Protein content of the wild-type adult mouse retina (1 to 432 of 2163)

Whole retinas were taken from adult wild-type mice, about three months old, that were littermates of rhodopsin P23H knock-in mice and served as their controls. Proteins were digested and measured by label-free mass spectrometry. The mouse retina is dominated by rod photoreceptors, whose outer segments are packed with the light-sensing machinery.

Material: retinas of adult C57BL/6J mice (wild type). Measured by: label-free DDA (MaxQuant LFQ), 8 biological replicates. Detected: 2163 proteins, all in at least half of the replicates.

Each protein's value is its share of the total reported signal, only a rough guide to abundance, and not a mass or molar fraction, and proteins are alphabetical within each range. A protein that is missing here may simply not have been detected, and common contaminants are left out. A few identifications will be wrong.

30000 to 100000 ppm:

| Symbol | Accession | Name |
| --- | --- | --- |
| Gapdh | P16858 | Glyceraldehyde-3-phosphate dehydrogenase |
| H2bc4/H2bc18/H2bc9/… | Q6ZWY9 | Histone H2B type 1-C/E/G |
| Rho | P15409 | Rhodopsin |

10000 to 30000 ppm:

| Gene name | Protein id | Name |
| --- | --- | --- |
| Actb | P60710 | Actin, cytoplasmic 1 |
| Aldoa | P05064 | Fructose-bisphosphate aldolase A |
| Eno1 | P17182 | Alpha-enolase |
| Glul | P15105 | Glutamine synthetase |
| Gnb1 | P62874 | Guanine nucleotide-binding protein G(I)/G(S)/G(T) subunit beta-1 |
| H2ac20/Hist2h2aa1 | Q64523 | Histone H2A type 2-C |
| H2ax | P27661 | Histone H2AX |
| Hba | P01942 | Hemoglobin subunit alpha |
| Hbb-b1 | P02088 | Hemoglobin subunit beta-1 |
| Ldha | P06151 | L-lactate dehydrogenase A chain |
| Pkm | P52480 | Pyruvate kinase PKM |
| Sag | P20443 | S-arrestin |
| Tuba1a | P68369 | Tubulin alpha-1A chain |

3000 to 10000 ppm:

| Symbol | Protein id | Description |
| --- | --- | --- |
| Actbl2 | Q8BFZ3 | Beta-actin-like protein 2 |
| Alb | P07724 | Albumin |
| Atp1a3 | Q6PIC6 | Sodium/potassium-transporting ATPase subunit alpha-3 |
| Atp5f1a | Q03265 | ATP synthase F(1) complex subunit alpha, mitochondrial |
| Atp5f1b | P56480 | ATP synthase F(1) complex catalytic subunit beta, mitochondrial |
| Ca2 | P00920 | Carbonic anhydrase 2 |
| Ckb | Q04447 | Creatine kinase B-type |
| Dpysl2 | O08553 | Dihydropyrimidinase-related protein 2 |
| Eef1a2 | P62631 | Elongation factor 1-alpha 2 |
| Gnat1 | P20612 | Guanine nucleotide-binding protein G(t) subunit alpha-1 |
| Gnb3 | Q61011 | Guanine nucleotide-binding protein G(I)/G(S)/G(T) subunit beta-3 |
| Gngt1 | Q61012 | Guanine nucleotide-binding protein G(T) subunit gamma-T1 |
| H3-3a/H3-5 | P84244 | Histone H3.3 |
| H4c1 | P62806 | Histone H4 |
| Hmgb1 | P63158 | High mobility group protein B1 |
| Hnrnpa2b1 | O88569 | Heterogeneous nuclear ribonucleoproteins A2/B1 |
| Hsp90aa1 | P07901 | Heat shock protein HSP 90-alpha |
| Hspa8 | P63017 | Heat shock cognate 71 kDa protein |
| Mdh1 | P14152 | Malate dehydrogenase, cytoplasmic |
| Mdh2 | P08249 | Malate dehydrogenase, mitochondrial |
| Mif | P34884 | Macrophage migration inhibitory factor |
| Pgam1 | Q9DBJ1 | Phosphoglycerate mutase 1 |
| Pgk1 | P09411 | Phosphoglycerate kinase 1 |
| Ppia | P17742 | Peptidyl-prolyl cis-trans isomerase A |
| Rps27a | P62983 | Ubiquitin-ribosomal protein eS31 fusion protein |
| Slc25a3 | Q8VEM8 | Solute carrier family 25 member 3 |
| Slc25a4 | P48962 | ADP/ATP translocase 1 |
| Sncb | Q91ZZ3 | Beta-synuclein |
| Tpi1 | P17751 | Triosephosphate isomerase |
| Tuba1b | P05213 | Tubulin alpha-1B chain |
| Tubb2a | Q7TMM9 | Tubulin beta-2A chain |
| Tubb4b | P68372 | Tubulin beta-4B chain |
| Tubb5 | P99024 | Tubulin beta-5 chain |
| Vdac1 | Q60932 | Non-selective voltage-gated ion channel VDAC1 |
| Vim | P20152 | Vimentin |
| Ywhae | P62259 | 14-3-3 protein epsilon |
| Ywhaz | P63101 | 14-3-3 protein zeta/delta |

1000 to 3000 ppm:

| Gene name | Protein id | Protein name |
| --- | --- | --- |
| Aco2 | Q99KI0 | Aconitate hydratase, mitochondrial |
| Aldoc | P05063 | Fructose-bisphosphate aldolase C |
| Anp32a | O35381 | Acidic leucine-rich nuclear phosphoprotein 32 family member A |
| Anp32e | P97822 | Acidic leucine-rich nuclear phosphoprotein 32 family member E |
| Arrb1 | Q8BWG8 | Beta-arrestin-1 |
| Atp1b2 | P14231 | Sodium/potassium-transporting ATPase subunit beta-2 |
| Atp5f1c | Q91VR2 | ATP synthase F(1) complex subunit gamma, mitochondrial |
| Atp5f1d | Q9D3D9 | ATP synthase F(1) complex subunit delta, mitochondrial |
| Atp5pb | Q9CQQ7 | ATP synthase peripheral stalk subunit b, mitochondrial |
| Atp5pd | Q9DCX2 | ATP synthase peripheral stalk subunit d, mitochondrial |
| Atp5po | Q9DB20 | ATP synthase peripheral stalk subunit OSCP, mitochondrial |
| Atp6v1a | P50516 | V-type proton ATPase catalytic subunit A |
| Atp6v1b2 | P62814 | V-type proton ATPase subunit B, brain isoform |
| Basp1 | Q91XV3 | Brain acid soluble protein 1 |
| Bsg | P18572 | Basigin |
| Calm3/Calm2/Calm1/… | P0DP28 | Calmodulin-3 |
| Cfl1 | P18760 | Cofilin-1 |
| Cltc | Q68FD5 | Clathrin heavy chain 1 |
| Cplx4 | Q80WM3 | Complexin-4 |
| Crmp1 | Q6P1J1 | Dihydropyrimidinase-related protein 1 |
| Cryaa | P24622 | Alpha-crystallin A chain |
| Crybb2 | P62696 | Beta-crystallin B2 |
| Cs | Q9CZU6 | Citrate synthase, mitochondrial |
| Dbi | P31786 | Acyl-CoA-binding protein |
| Dpysl3 | Q62188 | Dihydropyrimidinase-related protein 3 |
| Edf1 | Q9JMG1 | Endothelial differentiation-related factor 1 |
| Eef1a1 | P10126 | Elongation factor 1-alpha 1 |
| Eno2 | P17183 | Gamma-enolase |
| Epb41l2 | O70318 | Band 4.1-like protein 2 |
| Fus | P56959 | RNA-binding protein FUS |
| Gdi2 | Q61598 | Rab GDP dissociation inhibitor beta |
| Glo1 | Q9CPU0 | Lactoylglutathione lyase |
| Gnao1 | P18872 | Guanine nucleotide-binding protein G(o) subunit alpha |
| Got1 | P05201 | Aspartate aminotransferase, cytoplasmic |
| Got2 | P05202 | Aspartate aminotransferase, mitochondrial |
| Gpi | P06745 | Glucose-6-phosphate isomerase |
| Gpm6a | P35802 | Neuronal membrane glycoprotein M6-a |
| Guk1 | Q64520 | Guanylate kinase |
| H2az2/H2az1 | Q3THW5 | Histone H2A.V |
| H2bc26/H2bu2/H2bc21 | Q8CGP0 | Histone H2B type 3-B |
| Hmgb2 | P30681 | High mobility group protein B2 |
| Hnrnpa3 | Q8BG05 | Heterogeneous nuclear ribonucleoprotein A3 |
| Hnrnpd | Q60668 | Heterogeneous nuclear ribonucleoprotein D0 |
| Hnrnpk | P61979 | Heterogeneous nuclear ribonucleoprotein K |
| Hnrnpl | G5E924 | Heterogeneous nuclear ribonucleoprotein L |
| Hnrnpu | Q8VEK3 | Heterogeneous nuclear ribonucleoprotein U |
| Hspd1 | P63038 | 60 kDa heat shock protein, mitochondrial |
| Idh3a | Q9D6R2 | Isocitrate dehydrogenase [NAD] subunit alpha, mitochondrial |
| Ldhb | P16125 | L-lactate dehydrogenase B chain |
| Lmnb1 | P14733 | Lamin-B1 |
| Marcks | P26645 | Myristoylated alanine-rich C-kinase substrate |
| Mgarp | Q8VI64 | Protein MGARP |
| Ncam1 | A0A0A6YY91 | Neural cell adhesion molecule 1 |
| Ndufa4 | Q62425 | Cytochrome c oxidase subunit NDUFA4 |
| Npm1 | Q61937 | Nucleophosmin |
| Nsf | P46460 | Vesicle-fusing ATPase |
| Pcbp1 | P60335 | Poly(rC)-binding protein 1 |
| Pcbp2 | Q61990 | Poly(rC)-binding protein 2 |
| Pdc | Q9QW08 | Phosducin |
| Pde6b | P23440 | Rod cGMP-specific 3',5'-cyclic phosphodiesterase subunit beta |
| Pebp1 | P70296 | Phosphatidylethanolamine-binding protein 1 |
| Prdx1 | P35700 | Peroxiredoxin-1 |
| Prdx2 | Q61171 | Peroxiredoxin-2 |
| Prdx6 | O08709 | Peroxiredoxin-6 |
| Prph2 | P15499 | Peripherin-2 |
| Psmd11 | Q8BG32 | 26S proteasome non-ATPase regulatory subunit 11 |
| Ptma | P26350 | Prothymosin alpha |
| Ptms | Q9D0J8 | Parathymosin |
| Rab3a | P63011 | Ras-related protein Rab-3A |
| Rab6a | P35279 | Ras-related protein Rab-6A |
| Ran | P62827 | GTP-binding nuclear protein Ran |
| Rcvrn | P34057 | Recoverin |
| Rlbp1 | Q9Z275 | Retinaldehyde-binding protein 1 |
| Rom1 | P32958 | Rod outer segment membrane protein 1 |
| Rps25 | P62852 | Small ribosomal subunit protein eS25 |
| Rs1 | Q9Z1L4 | Retinoschisin |
| Rtn3 | Q9ES97 | Reticulon-3 |
| Rtn4 | Q99P72 | Reticulon-4 |
| Sfpq | Q8VIJ6 | Splicing factor, proline- and glutamine-rich |
| Slc25a5 | P51881 | ADP/ATP translocase 2 |
| Sncg | Q9Z0F7 | Gamma-synuclein |
| Sod1 | P08228 | Superoxide dismutase [Cu-Zn] |
| Stx3 | Q64704 | Syntaxin-3 |
| Stxbp1 | O08599 | Syntaxin-binding protein 1 |
| Syp | Q62277 | Synaptophysin |
| Syt1 | P46096 | Synaptotagmin-1 |
| Taldo1 | Q93092 | Transaldolase |
| Tkt | P40142 | Transketolase |
| Uchl1 | Q9R0P9 | Ubiquitin carboxyl-terminal hydrolase isozyme L1 |
| Vamp2 | P63044 | Vesicle-associated membrane protein 2 |
| Vdac2 | Q60930 | Non-selective voltage-gated ion channel VDAC2 |
| Ywhab | Q9CQV8 | 14-3-3 protein beta/alpha |
| Ywhag | P61982 | 14-3-3 protein gamma |
| Ywhaq | P68254 | 14-3-3 protein theta |

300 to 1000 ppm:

| Gene | Accession | Protein name |
| --- | --- | --- |
| Abat | P61922 | 4-aminobutyrate aminotransferase, mitochondrial |
| Acly | Q91V92 | ATP-citrate synthase |
| Actn4 | A0A1L1SV25 | Actinin alpha 4 |
| Actr1a | P61164 | Alpha-centractin |
| Agpat3 | Q9D517 | 1-acyl-sn-glycerol-3-phosphate acyltransferase gamma |
| Ahcy | P50247 | Adenosylhomocysteinase |
| Ahcyl1 | Q80SW1 | S-adenosylhomocysteine hydrolase-like protein 1 |
| Aldh1a1 | P24549 | Aldehyde dehydrogenase 1A1 |
| Amph | Q7TQF7 | Amphiphysin |
| Anxa5 | P48036 | Annexin A5 |
| Ap2a1 | P17426 | AP-2 complex subunit alpha-1 |
| Ap2b1 | Q9DBG3 | AP-2 complex subunit beta |
| Ap2m1 | P84091 | AP-2 complex subunit mu |
| Apex1 | P28352 | DNA repair nuclease/redox regulator APEX1 |
| Arf1/Arf3 | P84078 | ADP-ribosylation factor 1 |
| Arf5 | P84084 | ADP-ribosylation factor 5 |
| Arl3 | Q9WUL7 | ADP-ribosylation factor-like protein 3 |
| Atp1a1 | Q8VDN2 | Sodium/potassium-transporting ATPase subunit alpha-1 |
| Atp1b1 | P14094 | Sodium/potassium-transporting ATPase subunit beta-1 |
| Atp1b3 | P97370 | Sodium/potassium-transporting ATPase subunit beta-3 |
| Atp2b1 | G5E829 | Plasma membrane calcium-transporting ATPase 1 |
| Atp5me | Q06185 | ATP synthase F(0) complex subunit e, mitochondrial |
| Atp5mf | P56135 | ATP synthase F(0) complex subunit f, mitochondrial |
| Atp5mg | Q9CPQ8 | ATP synthase F(0) complex subunit g, mitochondrial |
| Atp6v0a1 | Q9Z1G4 | V-type proton ATPase 116 kDa subunit a 1 |
| Atp6v0d1 | P51863 | V-type proton ATPase subunit d 1 |
| Atp6v1c1 | Q9Z1G3 | V-type proton ATPase subunit C 1 |
| Atp6v1e1 | P50518 | V-type proton ATPase subunit E 1 |
| Atp6v1g1 | Q9CR51 | V-type proton ATPase subunit G 1 |
| Atp6v1h | Q8BVE3 | V-type proton ATPase subunit H |
| Cadm1 | Q8R5M8 | Cell adhesion molecule 1 |
| Cadm2 | Q8BLQ9 | Cell adhesion molecule 2 |
| Calb2 | Q08331 | Calretinin |
| Calr | P14211 | Calreticulin |
| Camk2d | E9Q1T1 | calcium/calmodulin-dependent protein kinase |
| Canx | P35564 | Calnexin |
| Cbr1 | P48758 | Carbonyl reductase [NADPH] 1 |
| Cbx3 | P23198 | Chromobox protein homolog 3 |
| Cct2 | P80314 | T-complex protein 1 subunit beta |
| Cct4 | P80315 | T-complex protein 1 subunit delta |
| Cct5 | P80316 | T-complex protein 1 subunit epsilon |
| Cct6a | P80317 | T-complex protein 1 subunit zeta |
| Cct7 | P80313 | T-complex protein 1 subunit eta |
| Cct8 | P42932 | T-complex protein 1 subunit theta |
| Cdc42 | P60766 | Cell division control protein 42 homolog |
| Cend1 | Q9JKC6 | Cell cycle exit and neuronal differentiation protein 1 |
| Chchd3 | Q9CRB9 | MICOS complex subunit Mic19 |
| Cirbp | P60824 | Cold-inducible RNA-binding protein |
| Cisd1 | Q91WS0 | CDGSH iron-sulfur domain-containing protein 1 |
| Ckmt1 | P30275 | Creatine kinase U-type, mitochondrial |
| Clta | O08585 | Clathrin light chain A |
| Cltb | Q6IRU5 | Clathrin light chain B |
| Cngb1 | E1AZ71 | Cyclic nucleotide-gated channel beta-1 |
| Cotl1 | Q9CQI6 | Coactosin-like protein |
| Cox4i1 | P19783 | Cytochrome c oxidase subunit 4 isoform 1, mitochondrial |
| Cox5a | P12787 | Cytochrome c oxidase subunit 5A, mitochondrial |
| Cox5b | P19536 | Cytochrome c oxidase subunit 5B, mitochondrial |
| Cox6a1 | P43024 | Cytochrome c oxidase subunit 6A1, mitochondrial |
| Cox6b1 | P56391 | Cytochrome c oxidase subunit 6B1 |
| Cox6c | Q9CPQ1 | Cytochrome c oxidase subunit 6C |
| Cox7a2 | P48771 | Cytochrome c oxidase subunit 7A2, mitochondrial |
| Cplx2 | P84086 | Complexin-2 |
| Cplx3 | Q8R1B5 | Complexin-3 |
| Crocc | Q8CJ40 | Rootletin |
| Cryab | P23927 | Alpha-crystallin B chain |
| Cryba1 | P02525 | Beta-crystallin A1 |
| Crygb | P04344 | Gamma-crystallin B |
| Crygc | Q61597 | Gamma-crystallin C |
| Crygd | P04342 | Gamma-crystallin D |
| Crygs | O35486 | Gamma-crystallin S |
| Crym | O54983 | Ketimine reductase mu-crystallin |
| Cse1l | Q9ERK4 | Exportin-2 |
| Ctbp2 | P56546 | C-terminal-binding protein 2 |
| Cyc1 | Q9D0M3 | Cytochrome c1, heme protein, mitochondrial |
| Cycs | P62897 | Cytochrome c, somatic |
| Ddah1 | Q9CWS0 | N(G),N(G)-dimethylarginine dimethylaminohydrolase 1 |
| Ddah2 | Q99LD8 | Putative hydrolase DDAH2 |
| Ddt | O35215 | D-dopachrome decarboxylase |
| Ddx39b | Q9Z1N5 | Spliceosome RNA helicase Ddx39b |
| Ddx5 | Q61656 | Probable ATP-dependent RNA helicase DDX5 |
| Dek | Q7TNV0 | Protein DEK |
| Dhx9 | O70133 | ATP-dependent RNA helicase A |
| Dld | O08749 | Dihydrolipoyl dehydrogenase, mitochondrial |
| Dnajc5 | P60904 | DnaJ homolog subfamily C member 5 |
| Dnm1 | P39053 | Dynamin-1 |
| Dstn | Q9R0P5 | Destrin |
| Dynll1 | P63168 | Dynein light chain 1, cytoplasmic |
| Eef2 | P58252 | Elongation factor 2 |
| Eif4a1 | P60843 | Eukaryotic initiation factor 4A-I |
| Eif5a | P63242 | Eukaryotic translation initiation factor 5A-1 |
| Elavl1 | P70372 | ELAV-like protein 1 |
| Epb41l3 | Q9WV92 | Band 4.1-like protein 3 |
| Erh | P84089 | Enhancer of rudimentary homolog |
| Esd | Q9R0P3 | S-formylglutathione hydrolase |
| Fam169a | Q5XG69 | Soluble lamin-associated protein of 75 kDa |
| Fkbp4 | P30416 | Peptidyl-prolyl cis-trans isomerase FKBP4 |
| Fscn1 | Q61553 | Fascin |
| Gdi1 | P50396 | Rab GDP dissociation inhibitor alpha |
| Gfap | P03995 | Glial fibrillary acidic protein |
| Gls | D3Z7P3 | Glutaminase kidney isoform, mitochondrial |
| Glud1 | P26443 | Glutamate dehydrogenase 1, mitochondrial |
| Gnb2 | P62880 | Guanine nucleotide-binding protein G(I)/G(S)/G(T) subunit beta-2 |
| Gnb5 | P62881 | Guanine nucleotide-binding protein subunit beta-5 |
| Gng2 | P63213 | Guanine nucleotide-binding protein G(I)/G(S)/G(O) subunit gamma-2 |
| Grk1 | Q9WVL4 | Rhodopsin kinase GRK1 |
| Gstm1 | P10649 | Glutathione S-transferase Mu 1 |
| Gsto1 | O09131 | Glutathione S-transferase omega-1 |
| Gstp1/Gstp2 | P19157 | Glutathione S-transferase P 1 |
| H1-2 | P15864 | Histone H1.2 |
| Hdgf | P51859 | Hepatoma-derived growth factor |
| Hdgfl2 | Q3UMU9 | Hepatoma-derived growth factor-related protein 2 |
| Hdgfl3 | Q9JMG7 | Hepatoma-derived growth factor-related protein 3 |
| Hint1 | P70349 | Adenosine 5'-monophosphoramidase HINT1 |
| Hk1 | P17710 | Hexokinase-1 |
| Hmga1 | P17095 | High mobility group protein HMG-I/HMG-Y |
| Hnrnpa0 | Q9CX86 | Heterogeneous nuclear ribonucleoprotein A0 |
| Hnrnpa1 | P49312 | Heterogeneous nuclear ribonucleoprotein A1 |
| Hnrnpab | Q99020 | Heterogeneous nuclear ribonucleoprotein A/B |
| Hnrnpc | Q9Z204 | Heterogeneous nuclear ribonucleoproteins C1/C2 |
| Hnrnpf | Q9Z2X1 | Heterogeneous nuclear ribonucleoprotein F |
| Hnrnph1 | O35737 | Heterogeneous nuclear ribonucleoprotein H |
| Hnrnpm | Q9D0E1 | Heterogeneous nuclear ribonucleoprotein M |
| Hnrnpr | Q8VHM5 | Heterogeneous nuclear ribonucleoprotein Q |
| Hprt1 | P00493 | Hypoxanthine-guanine phosphoribosyltransferase |
| Hsp90ab1 | P11499 | Heat shock protein HSP 90-beta |
| Hsp90b1 | P08113 | Endoplasmin |
| Hspa1a | Q61696 | Heat shock 70 kDa protein 1A |
| Hspa4 | Q61316 | Heat shock 70 kDa protein 4 |
| Hspa4l | P48722 | Heat shock 70 kDa protein 4L |
| Hspa5 | P20029 | Endoplasmic reticulum chaperone BiP |
| Hspa9 | P38647 | Stress-70 protein, mitochondrial |
| Hspe1 | Q64433 | 10 kDa heat shock protein, mitochondrial |
| Idh1 | O88844 | Isocitrate dehydrogenase [NADP] cytoplasmic |
| Idh3b | Q91VA7 | Isocitrate dehydrogenase |
| Immt | Q8CAQ8 | MICOS complex subunit Mic60 |
| Impa1 | O55023 | Inositol monophosphatase 1 |
| Impdh1 | P50096 | Inosine-5'-monophosphate dehydrogenase 1 |
| Khdrbs1 | Q60749 | KH domain-containing, RNA-binding, signal transduction-associated protein 1 |
| Khsrp | Q3U0V1 | Far upstream element-binding protein 2 |
| Lbhd1 | A0A087WPA0 | LBH domain containing 1 |
| Lin7a | Q8JZS0 | Protein lin-7 homolog A |
| Lmnb2 | P21619 | Lamin-B2 |
| Lsamp | Q8BLK3 | Limbic system-associated membrane protein |
| Macroh2a1 | Q9QZQ8 | Core histone macro-H2A.1 |
| Macroh2a2 | Q8CCK0 | Core histone macro-H2A.2 |
| Map1b | P14873 | Microtubule-associated protein 1B |
| Map2 | P20357 | Microtubule-associated protein 2 |
| Map4 | P27546 | Microtubule-associated protein 4 |
| Matr3 | Q8K310 | Matrin-3 |
| Mpp2 | Q9WV34 | MAGUK p55 subfamily member 2 |
| Mtco2 | P00405 | Cytochrome c oxidase subunit 2 |
| Myef2 | Q8C854 | Myelin expression factor 2 |
| Napb | P28663 | Beta-soluble NSF attachment protein |
| Ncl | P09405 | Nucleolin |
| Ndrg2 | Q9QYG0 | Protein NDRG2 |
| Ndufa12 | Q7TMF3 | NADH dehydrogenase [ubiquinone] 1 alpha subcomplex subunit 12 |
| Ndufs1 | Q91VD9 | NADH-ubiquinone oxidoreductase 75 kDa subunit, mitochondrial |
| Ndufv1 | Q91YT0 | NADH dehydrogenase [ubiquinone] flavoprotein 1, mitochondrial |
| Nipsnap2 | O55126 | Protein NipSnap homolog 2 |
| Nme1 | P15532 | Nucleoside diphosphate kinase A |
| Nme2 | Q01768 | Nucleoside diphosphate kinase B |
| Nono | Q99K48 | Non-POU domain-containing octamer-binding protein |
| Nptn | P97300 | Neuroplastin |
| P4hb | P09103 | Protein disulfide-isomerase |
| Pacsin1 | Q61644 | Protein kinase C and casein kinase substrate in neurons protein 1 |
| Park7 | Q99LX0 | Parkinson disease protein 7 homolog |
| Pcbp3 | P57722 | Poly(rC)-binding protein 3 |
| Pcp4 | P63054 | Calmodulin regulator protein PCP4 |
| Pde6a | P27664 | Rod cGMP-specific 3',5'-cyclic phosphodiesterase subunit alpha |
| Pde6g | P09174 | Retinal rod rhodopsin-sensitive cGMP 3',5'-cyclic phosphodiesterase subunit gamma |
| Pdia3 | P27773 | Protein disulfide-isomerase A3 |
| Pdxk | Q8K183 | Pyridoxal kinase |
| Pea15 | Q62048 | Astrocytic phosphoprotein PEA-15 |
| Pfkl | P12382 | ATP-dependent 6-phosphofructokinase, liver type |
| Pfkp | Q9WUA3 | ATP-dependent 6-phosphofructokinase, platelet type |
| Pfn1 | P62962 | Profilin-1 |
| Pfn2 | Q9JJV2 | Profilin-2 |
| Pgd | Q9DCD0 | 6-phosphogluconate dehydrogenase, decarboxylating |
| Pgm1 | Q9D0F9 | Phosphoglucomutase-1 |
| Phb2 | O35129 | Prohibitin-2 |
| Ppa1 | Q9D819 | Inorganic pyrophosphatase |
| Ppp2r1a | Q76MZ3 | Serine/threonine-protein phosphatase 2A 65 kDa regulatory subunit A alpha isoform |
| Ppp3ca | P63328 | Protein phosphatase 3 catalytic subunit alpha |
| Prdx3 | P20108 | Thioredoxin-dependent peroxide reductase, mitochondrial |
| Prdx5 | P99029 | Peroxiredoxin-5, mitochondrial |
| Prep | Q9QUR6 | Prolyl endopeptidase |
| Prkar2a | P12367 | cAMP-dependent protein kinase type II-alpha regulatory subunit |
| Psap | Q61207 | Prosaposin |
| Psip1 | Q99JF8 | PC4 and SFRS1-interacting protein |
| Psma5 | Q9Z2U1 | Proteasome subunit alpha type-5 |
| Ptges3 | Q9R0Q7 | Prostaglandin E synthase 3 |
| Pura | P42669 | Transcriptional activator protein Pur-alpha |
| Purb | O35295 | Transcriptional regulator protein Pur-beta |
| Pygm | Q9WUB3 | Glycogen phosphorylase, muscle form |
| Qdpr | Q8BVI4 | Dihydropteridine reductase |
| Rab14 | Q91V41 | Ras-related protein Rab-14 |
| Rab1a | Q5SW88 | small monomeric GTPase |
| Rac1/Rac2 | P63001 | Ras-related C3 botulinum toxin substrate 1 |
| Rack1 | P68040 | Small ribosomal subunit protein RACK1 |
| Rbmxl1 | Q91VM5 | RNA binding motif protein, X-linked-like-1 |
| Rbp3 | P49194 | Retinol-binding protein 3 |
| Rdh12 | Q8BYK4 | Retinol dehydrogenase 12 |
| Rgs9bp | Q148R9 | Regulator of G-protein signaling 9-binding protein |
| Rhoc | Q62159 | Rho-related GTP-binding protein RhoC |
| Rpl11 | Q9CXW4 | Large ribosomal subunit protein uL5 |
| Rplp0 | P14869 | Large ribosomal subunit protein uL10 |
| Rplp2 | P99027 | Large ribosomal subunit protein P2 |
| Rps14 | P62264 | Small ribosomal subunit protein uS11 |
| Rps19 | Q9CZX8 | Small ribosomal subunit protein eS19 |
| Rps20 | P60867 | Small ribosomal subunit protein uS10 |
| Rps27 | Q6ZWU9 | Small ribosomal subunit protein eS27 |
| Rpsa | P14206 | Small ribosomal subunit protein uS2 |
| Rtn1 | Q8K0T0 | Reticulon-1 |
| Scamp5 | Q9JKD3 | Secretory carrier-associated membrane protein 5 |
| Scrn1 | Q9CZC8 | Secernin-1 |
| Sdha | Q8K2B3 | Succinate dehydrogenase [ubiquinone] flavoprotein subunit, mitochondrial |
| Sec22b | O08547 | Vesicle-trafficking protein SEC22b |
| Septin5 | Q9Z2Q6 | Septin-5 |
| Septin7 | O55131 | Septin-7 |
| Set | Q9EQU5 | Protein SET |
| Sh3gl2 | Q62420 | Endophilin-A1 |
| Slc12a5 | Q91V14 | Solute carrier family 12 member 5 |
| Slc16a1 | P53986 | Monocarboxylate transporter 1 |
| Slc1a3 | P56564 | Excitatory amino acid transporter 1 |
| Slc25a11 | Q9CR62 | Mitochondrial 2-oxoglutarate/malate carrier protein |
| Slc25a12 | Q8BH59 | Electrogenic aspartate/glutamate antiporter SLC25A12, mitochondrial |
| Slc25a22 | Q9D6M3 | Mitochondrial glutamate carrier 1 |
| Slc2a1 | P17809 | Solute carrier family 2, facilitated glucose transporter member 1 |
| Slc32a1 | O35633 | Vesicular inhibitory amino acid transporter |
| Slc3a2 | P10852 | Amino acid transporter heavy chain SLC3A2 |
| Slc6a1 | P31648 | Sodium- and chloride-dependent GABA transporter 1 |
| Slc6a11 | P31650 | Sodium- and chloride-dependent GABA transporter 3 |
| Slmap | Q3URD3 | Sarcolemmal membrane-associated protein |
| Snap25 | P60879 | Synaptosomal-associated protein 25 |
| Snap91 | Q61548 | Clathrin coat assembly protein AP180 |
| Snrpd2 | P62317 | Small nuclear ribonucleoprotein Sm D2 |
| Snrpd3 | P62320 | Small nuclear ribonucleoprotein Sm D3 |
| Sod2 | P09671 | Superoxide dismutase [Mn], mitochondrial |
| Sptan1 | P16546 | Spectrin alpha chain, non-erythrocytic 1 |
| Sptbn1 | Q62261 | Spectrin beta chain, non-erythrocytic 1 |
| Srsf1 | Q6PDM2 | Serine/arginine-rich splicing factor 1 |
| Srsf2 | Q62093 | Serine/arginine-rich splicing factor 2 |
| Srsf3 | P84104 | Serine/arginine-rich splicing factor 3 |
| Srsf4 | Q8VE97 | Serine/arginine-rich splicing factor 4 |
| Srsf5 | O35326 | Serine/arginine-rich splicing factor 5 |
| Srsf7 | Q8BL97 | Serine/arginine-rich splicing factor 7 |
| St13 | Q99L47 | Hsc70-interacting protein |
| Stip1 | Q60864 | Stress-induced-phosphoprotein 1 |
| Stmn1 | P54227 | Stathmin |
| Stx1b | P61264 | Syntaxin-1B |
| Sucla2 | Q9Z2I9 | Succinate--CoA ligase [ADP-forming] subunit beta, mitochondrial |
| Suclg1 | Q9WUM5 | Succinate--CoA ligase [ADP/GDP-forming] subunit alpha, mitochondrial |
| Sumo3 | Q9Z172 | Small ubiquitin-related modifier 3 |
| Sv2a | Q9JIS5 | Synaptic vesicle glycoprotein 2A |
| Sv2b | Q8BG39 | Synaptic vesicle glycoprotein 2B |
| Syn1 | O88935 | Synapsin-1 |
| Syngr1 | O55100 | Synaptogyrin-1 |
| Synj1 | Q8CHC4 | Synaptojanin-1 |
| Synpr | Q8BGN8 | Synaptoporin |
| Tardbp | Q921F2 | TAR DNA-binding protein 43 |
| Tceal5 | Q8CCT4 | Transcription elongation factor A protein-like 5 |
| Tcp1 | P11983 | T-complex protein 1 subunit alpha |
| Tf | Q921I1 | Serotransferrin |
| Thy1 | P01831 | Thy-1 membrane glycoprotein |
| Tma7 | Q8K003 | Translation machinery-associated protein 7 |
| Tmpo | Q61029 | Lamina-associated polypeptide 2, isoforms beta/delta/epsilon/gamma |
| Tsn | Q62348 | Translin |
| Tuba4a | P68368 | Tubulin alpha-4A chain |
| Tubb3 | Q9ERD7 | Tubulin beta-3 chain |
| Tubb4a | Q9D6F9 | Tubulin beta-4A chain |
| Tubb6 | Q922F4 | Tubulin beta-6 chain |
| Tufm | Q8BFR5 | Elongation factor Tu, mitochondrial |
| Txn | P10639 | Thioredoxin |
| Uba1 | Q02053 | Ubiquitin-like modifier-activating enzyme 1 |
| Ube2n | P61089 | Ubiquitin-conjugating enzyme E2 N |
| Ube2v1 | Q9CZY3 | Ubiquitin-conjugating enzyme E2 variant 1 |
| Uqcrb | Q9D855 | Cytochrome b-c1 complex subunit 7 |
| Uqcrc1 | Q9CZ13 | Cytochrome b-c1 complex subunit 1, mitochondrial |
| Uqcrc2 | Q9DB77 | Cytochrome b-c1 complex subunit 2, mitochondrial |
| Uqcrfs1 | Q9CR68 | Cytochrome b-c1 complex subunit Rieske, mitochondrial |
| Uqcrh | P99028 | Cytochrome b-c1 complex subunit 6, mitochondrial |
| Vapa | Q9WV55 | Vesicle-associated membrane protein-associated protein A |
| Vcp | Q01853 | Transitional endoplasmic reticulum ATPase |
| Vdac3 | Q60931 | Non-selective voltage-gated ion channel VDAC3 |
| Wdr1 | O88342 | WD repeat-containing protein 1 |

Rod phototransduction proteins rank among the most abundant: rhodopsin, S-arrestin, the transducin subunits Gnat1, Gnb1 and Gngt1, and the cone or bipolar-cell subunit Gnb3. Glycolytic enzymes such as Gapdh, enolase, pyruvate kinase and lactate dehydrogenase A are also prominent, fitting the strongly glycolytic photoreceptors, and glutamine synthetase marks Müller glia. Hemoglobin comes from blood in the retinal vessels.